== Pseudomonas aeruginosa lldA, L-lactate dehydrogenase [A0A0H2ZBF1] ==

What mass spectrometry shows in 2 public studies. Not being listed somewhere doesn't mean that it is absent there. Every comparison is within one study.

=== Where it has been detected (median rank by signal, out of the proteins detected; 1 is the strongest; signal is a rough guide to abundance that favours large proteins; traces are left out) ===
cultured cells (Pseudomonas aeruginosa with Pseudomonas phage WCHPA-P1) | rank 1000 of 3400 (1 study)

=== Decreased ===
24 h carbon starvation (after nitrogen starvation) vs 48 h nitrogen starvation [Pseudomonas aeruginosa UCBPP-PA14 cells in MOPS minimal medium]: 4-fold (n=4)
nutrient-replete growth vs 48 h nitrogen starvation [Pseudomonas aeruginosa UCBPP-PA14 cells in MOPS minimal medium]: 4.3-fold (n=4)